## Caenorhabditis elegans nnt-1 (Nicotinamide Nucleotide Transhydrogenase)

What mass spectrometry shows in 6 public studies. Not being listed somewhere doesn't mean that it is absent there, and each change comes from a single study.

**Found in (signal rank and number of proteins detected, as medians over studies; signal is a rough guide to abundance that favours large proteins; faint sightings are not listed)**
dauer larva; rank 1300 of 3100 (1 study)
whole organism; rank 3100 of 5300 (1 study)

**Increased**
day 6 vs day 0, wild type — insoluble protein aggregates from Caenorhabditis elegans — 3× (n=3)
ufd-3 mutant vs wild type — whole Caenorhabditis elegans worms — 2.7× (n=3)
added Sip1 vs no added chaperone — insoluble fraction of lysate from non-synchronized hsp-17 deletion Caenorhabditis elegans heated at 37 °C — 4.4× (n=4)
daf-2(e1370) vs wild type, both at day 15 of adulthood — whole adult C. elegans worms — 1.8× (n=4)

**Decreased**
L3 larvae (exiting dauer) vs dauer larvae — whole daf-2(e1370) mutant Caenorhabditis elegans larvae — 33× (n=3)
added Hsp17 vs no added chaperone — soluble fraction of lysate from non-synchronized hsp-17 deletion Caenorhabditis elegans heated at 37 °C — 5.4× (n=4)
added Sip1 vs no added chaperone — soluble fraction of lysate from non-synchronized hsp-17 deletion Caenorhabditis elegans heated at 37 °C — 10× (n=4)
vhl-1(ok161) mutant vs wild type — young adult Caenorhabditis elegans worms — 18× (n=3)

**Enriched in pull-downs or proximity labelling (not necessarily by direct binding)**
Sip1 pull-down vs pre-immune serum control, at 20 °C — antiserum co-immunoprecipitations from lysate of mixed-stage Caenorhabditis elegans worms — 2.3× (n=3)